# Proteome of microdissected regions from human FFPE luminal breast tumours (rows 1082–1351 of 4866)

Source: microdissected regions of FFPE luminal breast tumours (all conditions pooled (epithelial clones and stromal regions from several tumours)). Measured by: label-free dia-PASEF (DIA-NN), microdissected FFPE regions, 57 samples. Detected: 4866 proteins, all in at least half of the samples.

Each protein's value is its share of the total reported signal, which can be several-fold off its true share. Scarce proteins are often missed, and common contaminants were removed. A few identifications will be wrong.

NEDD8 (Ubiquitin-like protein NEDD8): 130 ppm; HUWE1 (E3 ubiquitin-protein ligase HUWE1): 130 ppm; UBXN1 (UBX domain-containing protein 1): 130 ppm; AKR1B1 (Aldo-keto reductase family 1 member B1): 130 ppm; DDX42 (ATP-dependent RNA helicase DDX42): 130 ppm; NIBAN2 (Protein Niban 2): 130 ppm; PPP1R37 (Protein phosphatase 1 regulatory subunit 37): 130 ppm; QARS1 (Glutamine--tRNA ligase): 130 ppm; BOLA2 (BolA-like protein 2): 130 ppm; CCAR1 (Cell division cycle and apoptosis regulator protein 1): 130 ppm; ABI1 (Abl interactor 1): 130 ppm; GALK1 (Galactokinase): 130 ppm; CD74 (HLA class II histocompatibility antigen gamma chain): 130 ppm; PYCARD (Apoptosis-associated speck-like protein containing a CARD): 130 ppm; EIF3K (Eukaryotic translation initiation factor 3 subunit K): 130 ppm; PCYOX1 (Prenylcysteine oxidase 1): 130 ppm; TFAM (Transcription factor A, mitochondrial): 130 ppm; CA1 (Carbonic anhydrase 1): 130 ppm; BUB3 (Mitotic checkpoint protein BUB3): 130 ppm; LRBA (Lipopolysaccharide-responsive and beige-like anchor protein): 130 ppm; SURF4 (Surfeit locus protein 4): 130 ppm; ANPEP (Aminopeptidase N): 130 ppm; PSME2 (Proteasome activator complex subunit 2): 130 ppm; HNRNPH2 (Heterogeneous nuclear ribonucleoprotein H2): 130 ppm; MTA1 (Metastasis-associated protein MTA1): 130 ppm; COPB1 (Coatomer subunit beta): 130 ppm; POLR1C (DNA-directed RNA polymerases I and III subunit RPAC1): 130 ppm.
GPD1L (Glycerol-3-phosphate dehydrogenase 1-like protein): 130 ppm; ARHGEF1 (Rho guanine nucleotide exchange factor 1): 130 ppm; PPM1A (Protein phosphatase 1A): 130 ppm; MOGS (Mannosyl-oligosaccharide glucosidase): 130 ppm; C8orf82 (UPF0598 protein C8orf82): 130 ppm; APOA2 (Apolipoprotein A-II): 130 ppm; SUPT6H (Transcription elongation factor SPT6): 130 ppm; PRPF19 (Pre-mRNA-processing factor 19): 130 ppm; ADD1 (Alpha-adducin): 130 ppm; OSGEP (tRNA N6-adenosine threonylcarbamoyltransferase): 130 ppm; GLRX (Glutaredoxin-1): 130 ppm; TGFB1I1 (Transforming growth factor beta-1-induced transcript 1 protein): 130 ppm; RAB25 (Ras-related protein Rab-25): 130 ppm; EFHD2 (EF-hand domain-containing protein D2): 130 ppm; PTPRC (Receptor-type tyrosine-protein phosphatase C): 120 ppm; EIF4A2 (Eukaryotic initiation factor 4A-II): 120 ppm; GPX3 (Glutathione peroxidase 3): 120 ppm; CLTB (Clathrin light chain B): 120 ppm; BROX (BRO1 domain-containing protein BROX): 120 ppm; C9 (Complement component C9): 120 ppm; TPD52 (Tumor protein D52): 120 ppm; ABCE1 (ATP-binding cassette sub-family E member 1): 120 ppm; CSE1L (Exportin-2): 120 ppm; GCDH (Glutaryl-CoA dehydrogenase, mitochondrial): 120 ppm; CROCC (Rootletin): 120 ppm; FLII (Protein flightless-1 homolog): 120 ppm; EIF4B (Eukaryotic translation initiation factor 4B): 120 ppm.
OXSR1 (Serine/threonine-protein kinase OSR1): 120 ppm; TOR1AIP1 (Torsin-1A-interacting protein 1): 120 ppm; DIDO1 (Death-inducer obliterator 1): 120 ppm; NUBP1 (Cytosolic Fe-S cluster assembly factor NUBP1): 120 ppm; AHCYL1 (S-adenosylhomocysteine hydrolase-like protein 1): 120 ppm; ECM1 (Extracellular matrix protein 1): 120 ppm; DNAJB11 (DnaJ homolog subfamily B member 11): 120 ppm; SPCS2 (Signal peptidase complex subunit 2): 120 ppm; MIDEAS (Mitotic deacetylase-associated SANT domain protein): 120 ppm; STT3A (Dolichyl-diphosphooligosaccharide--protein glycosyltransferase subunit STT3A): 120 ppm; NIBAN1 (Protein Niban 1): 120 ppm; NUP107 (Nuclear pore complex protein Nup107): 120 ppm; RCN3 (Reticulocalbin-3): 120 ppm; NDUFA4 (Cytochrome c oxidase subunit NDUFA4): 120 ppm; ALDH1A1 (Aldehyde dehydrogenase 1A1): 120 ppm; EML4 (Echinoderm microtubule-associated protein-like 4): 120 ppm; SMARCE1 (SWI/SNF-related matrix-associated actin-dependent regulator of chromatin subfamily E member 1): 120 ppm; GFPT1 (Glutamine--fructose-6-phosphate aminotransferase [isomerizing] 1): 120 ppm; SNAP23 (Synaptosomal-associated protein 23): 120 ppm; EPB41L2 (Band 4.1-like protein 2): 120 ppm; NDRG1 (Protein NDRG1): 120 ppm; ACO1 (Cytoplasmic aconitate hydratase): 120 ppm; CSK (Tyrosine-protein kinase CSK): 120 ppm; TACSTD2 (Tumor-associated calcium signal transducer 2): 120 ppm; DOCK1 (Dedicator of cytokinesis protein 1): 120 ppm; PSMD2 (26S proteasome non-ATPase regulatory subunit 2): 120 ppm; NIPSNAP1 (Protein NipSnap homolog 1): 120 ppm.
ARL6IP5 (PRA1 family protein 3): 120 ppm; IPO4 (Importin-4): 120 ppm; NAPA (Alpha-soluble NSF attachment protein): 120 ppm; PTPN11 (Tyrosine-protein phosphatase non-receptor type 11): 120 ppm; PMM2 (Phosphomannomutase 2): 120 ppm; CNOT1 (CCR4-NOT transcription complex subunit 1): 120 ppm; CD2BP2 (CD2 antigen cytoplasmic tail-binding protein 2): 120 ppm; KTN1 (Kinectin): 120 ppm; USO1 (General vesicular transport factor p115): 120 ppm; C11orf98 (Uncharacterized protein C11orf98): 120 ppm; RPL30 (Large ribosomal subunit protein eL30): 120 ppm; RPS17 (Small ribosomal subunit protein eS17): 120 ppm; ARL8B (ADP-ribosylation factor-like protein 8B): 120 ppm; TAX1BP3 (Tax1-binding protein 3): 120 ppm; GTF2I (General transcription factor II-I): 120 ppm; SERPINC1 (Antithrombin-III): 120 ppm; MAP1B (Microtubule-associated protein 1B): 120 ppm; PDE4DIP (Myomegalin): 120 ppm; PDLIM4 (PDZ and LIM domain protein 4): 120 ppm; MTAP (S-methyl-5'-thioadenosine phosphorylase): 120 ppm; KIAA1217 (Sickle tail protein homolog): 120 ppm; NNT (NAD(P) transhydrogenase, mitochondrial): 120 ppm; RAB33B (Ras-related protein Rab-33B): 120 ppm; TMED4 (Transmembrane emp24 domain-containing protein 4): 120 ppm; GCN1 (Stalled ribosome sensor GCN1): 120 ppm; AKAP13 (A-kinase anchor protein 13): 120 ppm; GNB2 (Guanine nucleotide-binding protein G(I)/G(S)/G(T) subunit beta-2): 120 ppm.
KIF5B (Kinesin-1 heavy chain): 120 ppm; NUDCD2 (NudC domain-containing protein 2): 120 ppm; RBM10 (RNA-binding protein 10): 120 ppm; MGP (Matrix Gla protein): 120 ppm; PSIP1 (PC4 and SFRS1-interacting protein): 120 ppm; VAMP8 (Vesicle-associated membrane protein 8): 120 ppm; SCRIB (Protein scribble homolog): 120 ppm; BAG6 (Large proline-rich protein BAG6): 120 ppm; PTMA (Prothymosin alpha): 120 ppm; S100A10 (Protein S100-A10): 110 ppm; ASS1 (Argininosuccinate synthase): 110 ppm; RABL6 (Rab-like protein 6): 110 ppm; TTLL12 (Tubulin--tyrosine ligase-like protein 12): 110 ppm; MCCC2 (Methylcrotonoyl-CoA carboxylase beta chain, mitochondrial): 110 ppm; ARFIP1 (Arfaptin-1): 110 ppm; CORO7 (Coronin-7): 110 ppm; UFD1 (Ubiquitin recognition factor in ER-associated degradation protein 1): 110 ppm; FLOT2 (Flotillin-2): 110 ppm; SELENOH (Selenoprotein H): 110 ppm; CDC5L (Cell division cycle 5-like protein): 110 ppm; TRIR (Telomerase RNA component interacting RNase): 110 ppm; MAOA (Amine oxidase [flavin-containing] A): 110 ppm; DCXR (L-xylulose reductase): 110 ppm; TP53RK (EKC/KEOPS complex subunit TP53RK): 110 ppm; DDX6 (Probable ATP-dependent RNA helicase DDX6): 110 ppm; KRAS (GTPase KRas): 110 ppm; LSP1 (Lymphocyte-specific protein 1): 110 ppm.
CREB1 (Cyclic AMP-responsive element-binding protein 1): 110 ppm; ITGAV (Integrin alpha-V): 110 ppm; DDX46 (Probable ATP-dependent RNA helicase DDX46): 110 ppm; MARCKSL1 (MARCKS-related protein): 110 ppm; TES (Testin): 110 ppm; PUF60 (Poly(U)-binding-splicing factor PUF60): 110 ppm; ADIRF (Adipogenesis regulatory factor): 110 ppm; PRPF6 (Pre-mRNA-processing factor 6): 110 ppm; SNX3 (Sorting nexin-3): 110 ppm; PLCD1 (1-phosphatidylinositol 4,5-bisphosphate phosphodiesterase delta-1): 110 ppm; PPP1R18 (Phostensin): 110 ppm; RAB6A (Ras-related protein Rab-6A): 110 ppm; VPS4A (Vacuolar protein sorting-associated protein 4A): 110 ppm; LEMD2 (LEM domain-containing protein 2): 110 ppm; RAVER1 (Ribonucleoprotein PTB-binding 1): 110 ppm; SCARB2 (Lysosome membrane protein 2): 110 ppm; SH3PXD2B (SH3 and PX domain-containing protein 2B): 110 ppm; GNS (N-acetylglucosamine-6-sulfatase): 110 ppm; DNAJC8 (DnaJ homolog subfamily C member 8): 110 ppm; XPO1 (Exportin-1): 110 ppm; SCCPDH (Saccharopine dehydrogenase-like oxidoreductase): 110 ppm; TAP1 (Antigen peptide transporter 1): 110 ppm; IARS2 (Isoleucine--tRNA ligase, mitochondrial): 110 ppm; DYNC1LI2 (Cytoplasmic dynein 1 light intermediate chain 2): 110 ppm; ATP1B1 (Sodium/potassium-transporting ATPase subunit beta-1): 110 ppm; BZW1 (eIF5-mimic protein 2): 110 ppm; CLINT1 (Clathrin interactor 1): 110 ppm.
SMARCD2 (SWI/SNF-related matrix-associated actin-dependent regulator of chromatin subfamily D member 2): 110 ppm; UBAP2L (Ubiquitin-associated protein 2-like): 110 ppm; PRMT5 (Protein arginine N-methyltransferase 5): 110 ppm; PSMC4 (26S proteasome regulatory subunit 6B): 110 ppm; AP2A2 (AP-2 complex subunit alpha-2): 110 ppm; SAE1 (SUMO-activating enzyme subunit 1): 110 ppm; MAPK13 (Mitogen-activated protein kinase 13): 110 ppm; SEC23A (Protein transport protein Sec23A): 110 ppm; HSP90AB2P (Putative heat shock protein HSP 90-beta 2): 110 ppm; COMT (Catechol O-methyltransferase): 110 ppm; PMPCA (Mitochondrial-processing peptidase subunit alpha): 110 ppm; ARHGEF2 (Rho guanine nucleotide exchange factor 2): 110 ppm; RAD50 (DNA repair protein RAD50): 110 ppm; SH3GLB1 (Endophilin-B1): 110 ppm; NEDD4L (E3 ubiquitin-protein ligase NEDD4-like): 110 ppm; CRABP2 (Cellular retinoic acid-binding protein 2): 110 ppm; ACOT2 (Acyl-coenzyme A thioesterase 2, mitochondrial): 110 ppm; MRPS23 (Small ribosomal subunit protein mS23): 110 ppm; PSMC5 (26S proteasome regulatory subunit 8): 110 ppm; DOCK2 (Dedicator of cytokinesis protein 2): 110 ppm; EPB41 (Protein 4.1): 110 ppm; TNS1 (Tensin-1): 110 ppm; PGM1 (Phosphoglucomutase-1): 110 ppm; PGAM5 (Serine/threonine-protein phosphatase PGAM5, mitochondrial): 110 ppm; ARMC1 (Armadillo repeat-containing protein 1): 110 ppm; PSMD13 (26S proteasome non-ATPase regulatory subunit 13): 110 ppm; ITGB5 (Integrin beta-5): 110 ppm.
GYG1 (Glycogenin-1): 110 ppm; DDRGK1 (DDRGK domain-containing protein 1): 110 ppm; HIBCH (3-hydroxyisobutyryl-CoA hydrolase, mitochondrial): 110 ppm; SH3GL1 (Endophilin-A2): 110 ppm; RSU1 (Ras suppressor protein 1): 110 ppm; PACSIN2 (Protein kinase C and casein kinase substrate in neurons protein 2): 110 ppm; SHMT1 (Serine hydroxymethyltransferase, cytosolic): 110 ppm; NQO2 (Ribosyldihydronicotinamide dehydrogenase [quinone]): 110 ppm; PACSIN3 (Protein kinase C and casein kinase substrate in neurons protein 3): 110 ppm; MYLK (Myosin light chain kinase, smooth muscle): 110 ppm; CUTA (Protein CutA): 110 ppm; SNCG (Gamma-synuclein): 110 ppm; ARF4 (ADP-ribosylation factor 4): 110 ppm; PDCD5 (Programmed cell death protein 5): 110 ppm; ARFGAP2 (ADP-ribosylation factor GTPase-activating protein 2): 110 ppm; UPF1 (Regulator of nonsense transcripts 1): 110 ppm; PRRC2C (Protein PRRC2C): 110 ppm; EIF3G (Eukaryotic translation initiation factor 3 subunit G): 100 ppm; NDUFB11 (NADH dehydrogenase [ubiquinone] 1 beta subcomplex subunit 11, mitochondrial): 100 ppm; HSD17B8 ((3R)-3-hydroxyacyl-CoA dehydrogenase): 100 ppm; KARS1 (Lysine--tRNA ligase): 100 ppm; PHF5A (PHD finger-like domain-containing protein 5A): 100 ppm; AGO1 (Protein argonaute-1): 100 ppm; OTUD6B (Deubiquitinase OTUD6B): 100 ppm; NDUFB8 (NADH dehydrogenase [ubiquinone] 1 beta subcomplex subunit 8, mitochondrial): 100 ppm; SHTN1 (Shootin-1): 100 ppm; COL15A1 (Collagen alpha-1(XV) chain): 100 ppm.
ADD3 (Gamma-adducin): 100 ppm; ATP6V0D1 (V-type proton ATPase subunit d 1): 100 ppm; FIP1L1 (Pre-mRNA 3'-end-processing factor FIP1): 100 ppm; ATOX1 (Copper transport protein ATOX1): 100 ppm; GOLGB1 (Golgin subfamily B member 1): 100 ppm; CSNK2A1 (Casein kinase II subunit alpha): 100 ppm; NCEH1 (Neutral cholesterol ester hydrolase 1): 100 ppm; DFFA (DNA fragmentation factor subunit alpha): 100 ppm; SERPING1 (Plasma protease C1 inhibitor): 100 ppm; ACAA2 (3-ketoacyl-CoA thiolase, mitochondrial): 100 ppm; ALDH18A1 (Delta-1-pyrroline-5-carboxylate synthase): 100 ppm; PACS1 (Phosphofurin acidic cluster sorting protein 1): 100 ppm; HRG (Histidine-rich glycoprotein): 100 ppm; IDH3A (Isocitrate dehydrogenase [NAD] subunit alpha, mitochondrial): 100 ppm; PFAS (Phosphoribosylformylglycinamidine synthase): 100 ppm; THRAP3 (Thyroid hormone receptor-associated protein 3): 100 ppm; NPTN (Neuroplastin): 100 ppm; CLIC4 (Chloride intracellular channel protein 4): 100 ppm; CCT7 (T-complex protein 1 subunit eta): 100 ppm; RTRAF (RNA transcription, translation and transport factor protein): 100 ppm; CILP (Cartilage intermediate layer protein 1): 100 ppm; SNRNP200 (U5 small nuclear ribonucleoprotein 200 kDa helicase): 100 ppm; CAVIN1 (Caveolae-associated protein 1): 100 ppm; SF3A1 (Splicing factor 3A subunit 1): 100 ppm; PSMD3 (26S proteasome non-ATPase regulatory subunit 3): 100 ppm; NUDC (Nuclear migration protein nudC): 100 ppm; WIPF1 (WAS/WASL-interacting protein family member 1): 100 ppm.
COPS4 (COP9 signalosome complex subunit 4): 100 ppm; EIF3F (Eukaryotic translation initiation factor 3 subunit F): 100 ppm; LRG1 (Leucine-rich alpha-2-glycoprotein): 100 ppm; ME2 (NAD-dependent malic enzyme, mitochondrial): 100 ppm; DCTPP1 (dCTP pyrophosphatase 1): 100 ppm; MACF1 (Microtubule-actin cross-linking factor 1, isoforms 1/2/3/4/5): 100 ppm; NMT1 (Glycylpeptide N-tetradecanoyltransferase 1): 100 ppm; ILK (Scaffold protein ILK): 100 ppm; PPFIA1 (Liprin-alpha-1): 100 ppm; CYC1 (Cytochrome c1, heme protein, mitochondrial): 100 ppm; TJP1 (Tight junction protein 1): 99 ppm; IGBP1 (Immunoglobulin-binding protein 1): 99 ppm; SRSF11 (Serine/arginine-rich splicing factor 11): 99 ppm; LIN7C (Protein lin-7 homolog C): 99 ppm; PLD3 (5'-3' exonuclease PLD3): 99 ppm; NDRG2 (Protein NDRG2): 99 ppm; COLGALT1 (Procollagen galactosyltransferase 1): 99 ppm; MDP1 (Magnesium-dependent phosphatase 1): 99 ppm; ATP6V1G1 (V-type proton ATPase subunit G 1): 99 ppm; UBA6 (Ubiquitin-like modifier-activating enzyme 6): 99 ppm; CHD4 (Chromodomain-helicase-DNA-binding protein 4): 99 ppm; DYNC1I2 (Cytoplasmic dynein 1 intermediate chain 2): 98 ppm; CLNS1A (Methylosome subunit pICln): 98 ppm; CTBP2 (C-terminal-binding protein 2): 98 ppm; BZW2 (eIF5-mimic protein 1): 98 ppm; PGM3 (Phosphoacetylglucosamine mutase): 98 ppm; TMED7 (Transmembrane emp24 domain-containing protein 7): 98 ppm.